PF3D7_0731800 Alpha/beta hydrolase, putative in Plasmodium falciparum

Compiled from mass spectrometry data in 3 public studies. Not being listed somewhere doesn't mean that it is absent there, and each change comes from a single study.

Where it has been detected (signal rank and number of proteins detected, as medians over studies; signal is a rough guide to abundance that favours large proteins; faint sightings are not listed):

* cultured cells: no. 710 of 4100 (1 study)
* stage V gametocytes: no. 780 of 2300 (1 study)
* gametocytes: no. 1900 of 4300 (1 study)

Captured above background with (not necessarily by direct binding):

* Pfs230-FLAG pull-down vs wild-type (untagged) pull-down — anti-FLAG pull-downs from stage V gametocytes of Plasmodium falciparum NF54/iGP2 — 2.9× (n=3)